# Nelfa, Negative elongation factor complex member A in Rattus norvegicus [F7FPZ3]

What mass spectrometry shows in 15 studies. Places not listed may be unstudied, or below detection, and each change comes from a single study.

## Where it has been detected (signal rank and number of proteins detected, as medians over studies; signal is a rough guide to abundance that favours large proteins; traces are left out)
R28 cells [no. 1400 of 4200 (1 study)]
Sertoli cells [no. 1600 of 4400 (1 study)]
spermatocytes [no. 1700 of 4300 (1 study)]
heart primordium [no. 2200 of 7200 (1 study)]
neurointermediate lobe of pituitary [no. 2700 of 7400 (2 studies, 2500 to 2900)]
INS-1E cells [no. 3300 of 10000 (1 study)]
primitive heart tube [no. 2900 of 7100 (1 study)]
spermatids [no. 2300 of 4200 (1 study)]
INS-1 cells [no. 2600 of 5000 (1 study)]
astrocytes [no. 2600 of 3700 (1 study)]
PC12 cells [no. 2700 of 3900 (1 study)]
cultured neuronal cells [no. 3600 of 6300 (1 study)]
testis [no. 3600 of 5600 (1 study)]
bone marrow mesenchymal stromal cells [no. 4200 of 7300 (1 study)]
cerebellum molecular layer [no. 3600 of 5100 (1 study)]
kidney tubules [no. 4000 of 5900 (1 study)]
NR8383 cells [no. 4100 of 6000 (1 study)]

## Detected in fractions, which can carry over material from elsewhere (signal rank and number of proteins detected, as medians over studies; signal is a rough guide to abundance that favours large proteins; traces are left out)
INS-1E cells, membranes [no. 1600 of 9300 (1 study)]

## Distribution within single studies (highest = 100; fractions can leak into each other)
fractions of INS-1E cells: membranes 100, nucleus 44, whole 37, cytoplasm 18

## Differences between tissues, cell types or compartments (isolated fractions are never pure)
cytoplasm vs total lysate [Rattus norvegicus INS-1E cells]: 2.7-fold lower (n=3)
membrane fraction vs total lysate [Rattus norvegicus INS-1E cells]: 2.1-fold higher (n=3)